# PA14_24360 – Autotransporter domain-containing protein, Pseudomonas aeruginosa

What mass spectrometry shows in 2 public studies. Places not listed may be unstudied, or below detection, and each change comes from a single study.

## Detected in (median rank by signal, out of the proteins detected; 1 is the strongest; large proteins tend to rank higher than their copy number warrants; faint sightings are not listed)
* pellicle biofilm: #1000 of 1800 (1 study)

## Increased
* 24 h carbon starvation (after nitrogen starvation) vs 48 h nitrogen starvation [Pseudomonas aeruginosa UCBPP-PA14 cells in MOPS minimal medium]: 4.2-fold (n=4)
* nutrient-replete growth vs 48 h nitrogen starvation [Pseudomonas aeruginosa UCBPP-PA14 cells in MOPS minimal medium]: 9.6-fold (n=4)